WARS, Tryptophan--tRNA ligase, cytoplasmic in Sus scrofa [K9IVV5]

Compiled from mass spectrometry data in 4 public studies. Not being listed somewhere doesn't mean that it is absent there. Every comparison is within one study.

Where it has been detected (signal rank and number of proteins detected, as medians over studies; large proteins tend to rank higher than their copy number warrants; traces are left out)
- stomach pylorus: rank 450 of 3000 (1 study)
- distal colon: rank 660 of 3200 (1 study)
- jejunum: rank 750 of 3500 (1 study)
- ileum: rank 760 of 3300 (1 study)
- left ventricle: rank 1000 of 5000 (1 study)
- proximal colon: rank 890 of 3500 (1 study)
- duodenum: rank 900 of 3500 (1 study)
- right atrium: rank 1100 of 5200 (1 study)
- right ventricle: rank 1100 of 5000 (1 study)
- left atrium: rank 1100 of 5200 (1 study)
- stomach fundus: rank 800 of 2400 (1 study)
- peripheral blood mononuclear cells: rank 920 of 2800 (1 study)
- cecum: rank 1200 of 3500 (1 study)
- granulosa cells: rank 2800 of 4300 (1 study)